Title: ATL6, E3 ubiquitin-protein ligase ATL6 in Arabidopsis thaliana [Q8RXX9]

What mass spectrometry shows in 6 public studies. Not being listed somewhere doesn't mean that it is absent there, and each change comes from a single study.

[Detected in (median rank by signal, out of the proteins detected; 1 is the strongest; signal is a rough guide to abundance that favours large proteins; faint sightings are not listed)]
* whole plant: rank 4800 of 10000 (1 study)
* seed: rank 4300 of 7800 (1 study)

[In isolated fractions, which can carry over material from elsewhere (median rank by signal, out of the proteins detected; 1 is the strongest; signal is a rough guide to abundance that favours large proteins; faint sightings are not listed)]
* seed, monosomes: rank 1200 of 6300 (1 study)
* seed, polysomes: rank 1100 of 5300 (1 study)

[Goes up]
* Cvi-0 vs Col-0, imbibed seeds, monosomal fraction [seeds of Arabidopsis thaliana accession Cvi-0 vs seeds of Arabidopsis thaliana accession Col-0]: 2.8x (n=3)
* Cvi-0 vs Col-0, imbibed seeds, polysomal fraction [seeds of Arabidopsis thaliana accession Cvi-0 vs seeds of Arabidopsis thaliana accession Col-0]: 2.7x (n=3)

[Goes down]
* imbibed (48 h) vs after-ripened seeds, monosomal fraction [seeds of Arabidopsis thaliana accession Col-0]: 9.9x (n=3)
* imbibed (48 h) vs freshly harvested seeds, polysomal fraction [seeds of Arabidopsis thaliana accession Col-0]: 7.1x (n=3)
* imbibed (48 h) vs after-ripened seeds, monosomal fraction [seeds of Arabidopsis thaliana accession Cvi-0]: 2.1x (n=3)
* carbon starvation vs control with carbon [Arabidopsis thaliana Col-0 plants]: 1.8x (n=4)
* carbon starvation vs control with carbon, in atg8 nine-gene mutant [Arabidopsis thaliana plants]: 2.8x (n=4)

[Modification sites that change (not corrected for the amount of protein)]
* K231 ubiquitination (K-ε-GG) (Q8RXX9): dexamethasone (10 µM, 6 h, VND7 induction) vs mock, in VND7-VP16-GR line [10-day-old Arabidopsis thaliana seedlings]: 1.6x lower (n=4)
* T379 and/or S380 phosphorylation (Q8RXX9): phosphate vs phosphate-starved [Arabidopsis thaliana suspension cell cultures]: quantified only in phosphate (n=4)